Combined DOT1L and EZH2 inhibition versus vehicle in human SU-DHL-6 lymphoma cells (rows 1–336 of 673)

SU-DHL-6 germinal-center B-cell-like lymphoma cells were treated with a DOT1L inhibitor and an EZH2 inhibitor together, or with DMSO, and whole-cell proteomes were compared. DOT1L methylates histone H3 lysine 79, a mark linked to active transcription. EZH2 is the catalytic subunit of Polycomb repressive complex 2 (PRC2), which silences genes by methylating histone H3 lysine 27. Blocking both enzymes is proposed to erode the germinal-center identity of these tumours.

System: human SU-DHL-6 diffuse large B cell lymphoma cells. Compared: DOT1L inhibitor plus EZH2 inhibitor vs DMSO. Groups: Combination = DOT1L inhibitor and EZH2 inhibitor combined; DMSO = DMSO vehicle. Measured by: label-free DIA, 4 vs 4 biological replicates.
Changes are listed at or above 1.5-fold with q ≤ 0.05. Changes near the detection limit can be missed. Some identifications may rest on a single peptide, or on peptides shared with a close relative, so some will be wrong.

Of 7917 proteins tested, 476 were higher and 197 lower in “Combination” than in “DMSO”.

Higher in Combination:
PDGFRB — 18-fold, 4/4 agree
EXOC3 — 11-fold, 4/4 agree
AKR1C3 — 9.8-fold, 4/4 agree
TRAF3 — 7.9-fold, 4/4 agree
UBL3 — 5.8-fold, 4/4 agree
LHFPL2 — 5.2-fold, 4/4 agree
BRD9 — 5-fold, 4/4 agree
GBP2 — 4.5-fold, 4/4 agree
ARHGEF40 — 4.5-fold, 4/4 agree
ITGA6 — 3.9-fold, 4/4 agree
KLHL14 — 3.9-fold, 4/4 agree
MS4A1 — 3.9-fold, 4/4 agree
AK1 — 3.8-fold, 4/4 agree
UGT3A2 — 3.8-fold, 4/4 agree
ENPP2 — 3.8-fold, 4/4 agree
GBP5 — 3.7-fold, 4/4 agree
H2BC14 — 3.5-fold, 3/3 agree
CTNNB1 — 3.5-fold, 4/4 agree
CD200R1 — 3.4-fold, 4/4 agree
ESAM — 3.3-fold, 4/4 agree
HMGXB4 — 3.3-fold, 4/4 agree
DHRS2 — 3.3-fold, 4/4 agree
ZDHHC12 — 3.3-fold, 3/3 agree
COL2A1 — 3.1-fold, 4/4 agree
FURIN — 3.1-fold, 3/3 agree
LRP11 — 3-fold, 4/4 agree
SLC8A1 — 3-fold, 4/4 agree
ALG5 — 2.9-fold, 4/4 agree
HVCN1 — 2.9-fold, 4/4 agree
GRID2IP — 2.9-fold, 4/4 agree
NECTIN2 — 2.8-fold, 4/4 agree
C17orf78 — 2.7-fold, 4/4 agree
PLEKHB2 — 2.6-fold, 3/3 agree
H1-0 — 2.6-fold, 4/4 agree
GBP7 — 2.6-fold, 4/4 agree
RGN — 2.6-fold, 4/4 agree
COL6A1 — 2.6-fold, 4/4 agree
GBP4 — 2.6-fold, 4/4 agree
LTBP4 — 2.6-fold, 4/4 agree
ENG — 2.5-fold, 4/4 agree
ADGRE2 — 2.5-fold, 4/4 agree
MAN1A1 — 2.5-fold, 4/4 agree
SLC67A1 — 2.5-fold, 4/4 agree
MYL4 — 2.5-fold, 4/4 agree
STAT5A — 2.5-fold, 4/4 agree
H1-10 — 2.5-fold, 4/4 agree
ABHD3 — 2.5-fold, 4/4 agree
CA2 — 2.5-fold, 4/4 agree
PALM2AKAP2 — 2.4-fold, 4/4 agree
H2BC15 — 2.4-fold, 4/4 agree
SCARB2 — 2.4-fold, 4/4 agree
CERK — 2.4-fold, 4/4 agree
DUSP15 — 2.4-fold, 4/4 agree
IMPA2 — 2.4-fold, 4/4 agree
LGR5 — 2.4-fold, 4/4 agree
CRIM1 — 2.4-fold, 4/4 agree
ABHD14A — 2.4-fold, 4/4 agree
PLXND1 — 2.3-fold, 4/4 agree
DNAJB2 — 2.3-fold, 4/4 agree
TDRKH — 2.3-fold, 4/4 agree
F10 — 2.2-fold, 4/4 agree
IGHD — 2.2-fold, 4/4 agree
IGF1R — 2.2-fold, 4/4 agree
CADM4 — 2.2-fold, 4/4 agree
HEG1 — 2.2-fold, 4/4 agree
SQLE — 2.2-fold, 4/4 agree
BACE1 — 2.2-fold, 4/4 agree
FBXL17 — 2.2-fold, 4/4 agree
NEO1 — 2.2-fold, 4/4 agree
MAN2A2 — 2.2-fold, 4/4 agree
SVIP — 2.2-fold, 4/4 agree
PCYT1A — 2.2-fold, 4/4 agree
SH3PXD2A — 2.2-fold, 4/4 agree
AKIP1 — 2.2-fold, 3/3 agree
H3-3A — 2.2-fold, 4/4 agree
PTGDR — 2.2-fold, 4/4 agree
SERPINF1 — 2.2-fold, 4/4 agree
VOPP1 — 2.2-fold, 4/4 agree
BCL2 — 2.2-fold, 4/4 agree
CHST2 — 2.2-fold, 4/4 agree
SPRY2 — 2.2-fold, 4/4 agree
STXBP1 — 2.1-fold, 4/4 agree
MSRB2 — 2.1-fold, 4/4 agree
NDRG4 — 2.1-fold, 4/4 agree
RAI14 — 2.1-fold, 4/4 agree
CDON — 2.1-fold, 4/4 agree
SNX18 — 2.1-fold, 4/4 agree
ZNF518B — 2.1-fold, 3/3 agree
CEACAM1 — 2.1-fold, 4/4 agree
PRKCA — 2.1-fold, 4/4 agree
RRAD — 2.1-fold, 4/4 agree
ECHDC3 — 2.1-fold, 4/4 agree
EFNB2 — 2.1-fold, 4/4 agree
RDH10 — 2.1-fold, 4/4 agree
SLC44A1 — 2.1-fold, 4/4 agree
ARRDC3 — 2.1-fold, 4/4 agree
TNFSF9 — 2.1-fold, 4/4 agree
FAM234A — 2.1-fold, 4/4 agree
BHMT — 2-fold, 4/4 agree
SOWAHD — 2-fold, 4/4 agree
ABHD5 — 2-fold, 4/4 agree
CYP4V2 — 2-fold, 4/4 agree
ZNF771 — 2-fold, 4/4 agree
MRC2 — 2-fold, 4/4 agree
IGSF3 — 2-fold, 4/4 agree
ASAP2 — 2-fold, 4/4 agree
UGCG — 2-fold, 4/4 agree
CD83 — 2-fold, 4/4 agree
TGFB1I1 — 2-fold, 4/4 agree
CRYL1 — 2-fold, 4/4 agree
COMMD1 — 2-fold, 4/4 agree
CYRIA — 2-fold, 4/4 agree
RTN2 — 2-fold, 4/4 agree
BCL11B — 2-fold, 4/4 agree
ADGRA3 — 2-fold, 4/4 agree
CEMIP2 — 2-fold, 4/4 agree
TMEM106B — 2-fold, 4/4 agree
HLA-DQB1 — 2-fold, 4/4 agree
ZNF358 — 2-fold, 4/4 agree
MDK — 2-fold, 4/4 agree
ADD1 — 2-fold, 4/4 agree
MKNK2 — 2-fold, 4/4 agree
SLC2A3 — 2-fold, 4/4 agree
SORL1 — 2-fold, 4/4 agree
MGAT1 — 2-fold, 4/4 agree
APOE — 2-fold, 4/4 agree
NLGN2 — 2-fold, 4/4 agree
RAPGEF2 — 2-fold, 4/4 agree
XYLT2 — 1.9-fold, 4/4 agree
CLEC11A — 1.9-fold, 4/4 agree
ITFG1 — 1.9-fold, 4/4 agree
SLC30A4 — 1.9-fold, 3/3 agree
HLA-DQA1 — 1.9-fold, 4/4 agree
LAIR1 — 1.9-fold, 4/4 agree
PHF21A — 1.9-fold, 4/4 agree
NDRG1 — 1.9-fold, 4/4 agree
GSTM4 — 1.9-fold, 4/4 agree
TMEM38A — 1.9-fold, 4/4 agree
STARD10 — 1.9-fold, 4/4 agree
RABAC1 — 1.9-fold, 4/4 agree
F13A1 — 1.9-fold, 4/4 agree
FJX1 — 1.9-fold, 4/4 agree
ARB2A — 1.9-fold, 4/4 agree
FBXL8 — 1.9-fold, 4/4 agree
TMX4 — 1.9-fold, 4/4 agree
COPZ2 — 1.9-fold, 3/3 agree
HLA-DOA — 1.9-fold, 4/4 agree
CPNE2 — 1.9-fold, 4/4 agree
CKAP4 — 1.9-fold, 4/4 agree
TMOD2 — 1.9-fold, 4/4 agree
IFNAR2 — 1.9-fold, 4/4 agree
SRGAP2 — 1.9-fold, 4/4 agree
LRP5 — 1.9-fold, 3/3 agree
CD22 — 1.9-fold, 4/4 agree
FAM120C — 1.9-fold, 4/4 agree
PLPP1 — 1.9-fold, 4/4 agree
SQOR — 1.9-fold, 4/4 agree
PHETA1 — 1.9-fold, 4/4 agree
KLF12 — 1.9-fold, 4/4 agree

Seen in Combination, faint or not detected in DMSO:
GZMA — 4/4 replicates
RCAN3 — 4/4 replicates
MTSS1 — 4/4 replicates
TMEM100 — 4/4 replicates
CD96 — 4/4 replicates
MYOF — 4/4 replicates
PLXNA2 — 4/4 replicates
COL1A1 — 4/4 replicates
TAF13 — 4/4 replicates
KANK1 — 4/4 replicates
IFT46 — 4/4 replicates
LYSMD3 — 4/4 replicates
BANK1 — 4/4 replicates
VGF — 4/4 replicates
IL6ST — 4/4 replicates
MRPL52 — 4/4 replicates
ORAI3 — 4/4 replicates
DAB2IP — 4/4 replicates
ADGRG1 — 4/4 replicates

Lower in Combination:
AFF3 — 11-fold, 4/4 agree
MBP — 8.7-fold, 4/4 agree
DNAJC12 — 4.9-fold, 4/4 agree
TRIM23 — 4-fold, 4/4 agree
CARM1 — 3.7-fold, 4/4 agree
PARP14 — 3.5-fold, 4/4 agree
SLC6A9 — 3.5-fold, 4/4 agree
DCAF6 — 3-fold, 4/4 agree
TRPM2 — 3-fold, 4/4 agree
PCNT — 3-fold, 4/4 agree
HERPUD1 — 2.9-fold, 4/4 agree
ZFP36L2 — 2.8-fold, 4/4 agree
LNX1 — 2.7-fold, 4/4 agree
ASPM — 2.6-fold, 4/4 agree
AMDHD2 — 2.5-fold, 4/4 agree
HYPK — 2.5-fold, 4/4 agree
MIX23 — 2.5-fold, 4/4 agree
CRCP — 2.4-fold, 4/4 agree
CHCHD4 — 2.4-fold, 3/3 agree
FBXO22 — 2.3-fold, 4/4 agree
SDHC — 2.3-fold, 4/4 agree
CROT — 2.3-fold, 4/4 agree
JPT1 — 2.3-fold, 4/4 agree
SMAD1 — 2.2-fold, 4/4 agree
TMEM131L — 2.1-fold, 4/4 agree
SAPCD2 — 2.1-fold, 4/4 agree
ABCG1 — 2.1-fold, 3/3 agree
MALSU1 — 2.1-fold, 4/4 agree
NOP16 — 2.1-fold, 4/4 agree
PWWP2B — 2.1-fold, 4/4 agree
ZC4H2 — 2.1-fold, 3/3 agree
NIBAN3 — 2-fold, 4/4 agree
GAS7 — 2-fold, 4/4 agree
SNRPC — 1.9-fold, 4/4 agree
ABCF3 — 1.9-fold, 4/4 agree
ZFC3H1 — 1.9-fold, 4/4 agree
CD37 — 1.9-fold, 4/4 agree
MRTFA — 1.9-fold, 4/4 agree
CCND3 — 1.9-fold, 4/4 agree
SMIM26 — 1.9-fold, 4/4 agree
MED8 — 1.9-fold, 4/4 agree
NABP1 — 1.9-fold, 4/4 agree
TXN2 — 1.9-fold, 4/4 agree
YJU2 — 1.9-fold, 4/4 agree
BEND4 — 1.9-fold, 4/4 agree
HMGA1 — 1.9-fold, 4/4 agree
MISP — 1.9-fold, 4/4 agree
CCDC32 — 1.9-fold, 4/4 agree
RAB3D — 1.9-fold, 4/4 agree
LRR1 — 1.9-fold, 4/4 agree
MLLT11 — 1.9-fold, 4/4 agree
DDX11 — 1.9-fold, 4/4 agree
VPREB3 — 1.8-fold, 4/4 agree
PEX19 — 1.8-fold, 4/4 agree
DNAJB14 — 1.8-fold, 4/4 agree
CCNB1 — 1.8-fold, 4/4 agree
PRR3 — 1.8-fold, 4/4 agree
TPM1 — 1.8-fold, 4/4 agree
HSP90AA4P — 1.8-fold, 4/4 agree
ARHGAP11A — 1.8-fold, 4/4 agree
NDUFAB1 — 1.8-fold, 4/4 agree
NTHL1 — 1.8-fold, 4/4 agree
CDK13 — 1.8-fold, 4/4 agree
TXNL4A — 1.8-fold, 4/4 agree
MAGOH/MAGOHB — 1.8-fold, 4/4 agree
MEA1 — 1.8-fold, 4/4 agree
DDA1 — 1.8-fold, 4/4 agree
MMADHC — 1.8-fold, 4/4 agree
HSP90AB2P — 1.8-fold, 4/4 agree
HMGN3 — 1.8-fold, 4/4 agree
KPTN — 1.8-fold, 3/3 agree
GTF2A1 — 1.8-fold, 4/4 agree
DOHH — 1.8-fold, 4/4 agree
SKA3 — 1.7-fold, 4/4 agree
DPH1 — 1.7-fold, 4/4 agree
DCTPP1 — 1.7-fold, 4/4 agree
RBIS — 1.7-fold, 4/4 agree
CT45A8/CT45A9/CT45A2 — 1.7-fold, 4/4 agree
CCDC82 — 1.7-fold, 3/3 agree
KNSTRN — 1.7-fold, 4/4 agree
GON7 — 1.7-fold, 4/4 agree
MID1IP1 — 1.7-fold, 4/4 agree
SFR1 — 1.7-fold, 4/4 agree
CLTA — 1.7-fold, 4/4 agree
ZNF274 — 1.7-fold, 4/4 agree
UBE2C — 1.7-fold, 4/4 agree
C1QBP — 1.7-fold, 4/4 agree
NFU1 — 1.7-fold, 4/4 agree
EIF1 — 1.7-fold, 4/4 agree
MRPL35 — 1.7-fold, 4/4 agree
RPS27L — 1.7-fold, 4/4 agree
GSPT2 — 1.7-fold, 4/4 agree
GRAP — 1.7-fold, 4/4 agree
CDC6 — 1.7-fold, 4/4 agree
CHD7 — 1.7-fold, 4/4 agree
SLX9 — 1.7-fold, 4/4 agree
ZBTB7B — 1.7-fold, 3/3 agree
S100PBP — 1.7-fold, 4/4 agree
PLK1 — 1.7-fold, 4/4 agree
SLC6A6 — 1.7-fold, 4/4 agree
EDRF1 — 1.7-fold, 4/4 agree
MRPL32 — 1.7-fold, 3/3 agree
AP5B1 — 1.7-fold, 4/4 agree
SPAG5 — 1.7-fold, 4/4 agree
BID — 1.6-fold, 4/4 agree
RNF168 — 1.6-fold, 4/4 agree
LYAR — 1.6-fold, 4/4 agree
GAB2 — 1.6-fold, 4/4 agree
CALM1/CALM2/CALM3 — 1.6-fold, 4/4 agree
TMA7 — 1.6-fold, 4/4 agree
MARCKSL1 — 1.6-fold, 4/4 agree
RLIM — 1.6-fold, 4/4 agree
FOXO6 — 1.6-fold, 4/4 agree
IFI30 — 1.6-fold, 4/4 agree
LLPH — 1.6-fold, 4/4 agree
ATAD3B — 1.6-fold, 4/4 agree
POLR1H — 1.6-fold, 4/4 agree
RPL32 — 1.6-fold, 4/4 agree
MT-CO1 — 1.6-fold, 4/4 agree
PDSS1 — 1.6-fold, 4/4 agree
LUC7L — 1.6-fold, 4/4 agree
PSME1 — 1.6-fold, 4/4 agree
CBFA2T2 — 1.6-fold, 4/4 agree
CDK2 — 1.6-fold, 4/4 agree
TAX1BP3 — 1.6-fold, 4/4 agree
BANF1 — 1.6-fold, 4/4 agree
GTF2H2C — 1.6-fold, 4/4 agree
TACC3 — 1.6-fold, 4/4 agree
JPT2 — 1.6-fold, 4/4 agree
NEDD8 — 1.6-fold, 4/4 agree
MED30 — 1.6-fold, 4/4 agree
CDK5RAP1 — 1.6-fold, 4/4 agree
GPATCH4 — 1.6-fold, 4/4 agree
SSB — 1.6-fold, 4/4 agree
ING3 — 1.6-fold, 4/4 agree
NCAPG2 — 1.6-fold, 4/4 agree
MYO19 — 1.6-fold, 4/4 agree
ZWINT — 1.6-fold, 4/4 agree
MILR1 — 1.6-fold, 4/4 agree
PPP2R5C — 1.6-fold, 4/4 agree
ASXL1 — 1.6-fold, 4/4 agree
RNF213 — 1.6-fold, 4/4 agree
TMEM167A — 1.6-fold, 4/4 agree
PAG1 — 1.6-fold, 4/4 agree
ZBTB7A — 1.6-fold, 4/4 agree
MRTO4 — 1.6-fold, 4/4 agree
ERH — 1.6-fold, 4/4 agree
ACY3 — 1.6-fold, 4/4 agree
UBE2L6 — 1.6-fold, 4/4 agree
ZNHIT6 — 1.6-fold, 4/4 agree
SPTY2D1 — 1.6-fold, 4/4 agree
DHPS — 1.6-fold, 4/4 agree
IKZF1 — 1.6-fold, 4/4 agree
OGFOD1 — 1.6-fold, 4/4 agree
TXLNG — 1.6-fold, 4/4 agree
RNF113A — 1.6-fold, 4/4 agree
GPT2 — 1.6-fold, 4/4 agree
PCLAF — 1.6-fold, 4/4 agree

Many of the proteins that rise are normally silent in B cells, such as PDGFRB, ESAM, COL1A1 and COL2A1. This fits the release of Polycomb-repressed developmental genes. B-cell proteins such as CD20 (MS4A1) and BANK1 also increase, while proteins tied to cell division, including ASPM, PCLAF and NCAPG2, decrease.